## Tsr2248 protein (LOC103625946) in Zea mays

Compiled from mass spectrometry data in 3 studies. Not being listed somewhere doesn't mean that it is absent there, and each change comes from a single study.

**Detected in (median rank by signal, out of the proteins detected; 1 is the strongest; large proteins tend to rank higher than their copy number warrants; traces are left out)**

  leaf	rank 600 of 1700 (1 study)
  leaf (Zea mays with Bipolaris maydis)	rank 460 of 680 (1 study)

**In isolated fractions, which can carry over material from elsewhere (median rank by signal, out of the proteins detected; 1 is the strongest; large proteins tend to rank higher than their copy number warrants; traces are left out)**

  leaf, depleted of abundant proteins	rank 540 of 2100 (1 study)

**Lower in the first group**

  RuBisCO-depleted leaf extracts of maize inbred B73 | drought (10 days) vs well-watered, in inbred B73 | 1.8× (n=3)